## LDBPK_030260 – FYVE-type domain-containing protein in Leishmania donovani [E9B7P4]

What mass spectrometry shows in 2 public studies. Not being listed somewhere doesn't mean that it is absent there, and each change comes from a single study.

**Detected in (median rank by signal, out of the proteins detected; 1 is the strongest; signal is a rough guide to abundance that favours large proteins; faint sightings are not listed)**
  axenic amastigotes  no. 190 of 2500 (1 study)
  cultured cells  no. 1800 of 5800 (2 studies, 750 to 2800)

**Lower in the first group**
  Leishmania donovani ornithine decarboxylase deletion (del-odc) promastigotes | 48 h putrescine starvation vs putrescine-supplemented 0 h | 1.3× (n=3)
  Leishmania donovani spermidine synthase deletion (del-spdsyn) promastigotes | 48 h spermidine starvation vs spermidine-supplemented 0 h | 1.5× (n=3)